# npp-15 Nuclear pore complex protein 15, Caenorhabditis elegans

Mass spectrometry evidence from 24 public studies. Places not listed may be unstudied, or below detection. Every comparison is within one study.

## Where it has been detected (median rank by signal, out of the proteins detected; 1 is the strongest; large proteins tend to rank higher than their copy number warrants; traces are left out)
• L4 larva	#960 of 6000 (1 study)
• gonad	#840 of 2500 (1 study)
• whole animal	#1400 of 5000 (3 studies, 1200 to 2700)
• young adult	#1400 of 5200 (2 studies, 1300 to 1500)
• larva	#1500 of 3300 (1 study)
• whole body	#2100 of 5200 (6 studies, 270 to 3200)
• whole organism	#1900 of 4100 (6 studies, 1400 to 2100)
• dauer larva	#1800 of 3100 (1 study)
• gravid adult	#2300 of 3400 (1 study)

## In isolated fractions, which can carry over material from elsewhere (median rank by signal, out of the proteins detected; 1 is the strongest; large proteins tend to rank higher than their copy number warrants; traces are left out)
• whole animal, insoluble fraction	#1100 of 3900 (1 study)

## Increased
• insoluble fraction of lysate from non-synchronized hsp-17 deletion Caenorhabditis elegans heated at 37 °C; added Hsp16.2 vs no added chaperone: 2.5× (n=4)
• insoluble fraction of lysate from non-synchronized hsp-17 deletion Caenorhabditis elegans heated at 37 °C; added Sip1 vs no added chaperone: 3.1× (n=4)

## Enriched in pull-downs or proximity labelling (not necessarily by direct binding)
• antiserum co-immunoprecipitations from lysate of mixed-stage Caenorhabditis elegans worms; Sip1 pull-down vs pre-immune serum control, at 20 °C: 2.6× (n=3)
• TurboID proximity-labelling pull-downs from adult Caenorhabditis elegans; TurboID::NPP-14 pull-down vs TurboID::PIE-1 3'UTR control: 4.9× (n=3)
• anti-FLAG immunoprecipitates from extracts of young adult Caenorhabditis elegans; TEBP-1::3xFLAG IP vs untagged N2 IP: quantified only in FLAG-tagged (n=4, technical repeats)

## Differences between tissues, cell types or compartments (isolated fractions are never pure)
• Caenorhabditis elegans; gonad vs intestine, tissue pooled from five worms: 28× higher (n=4)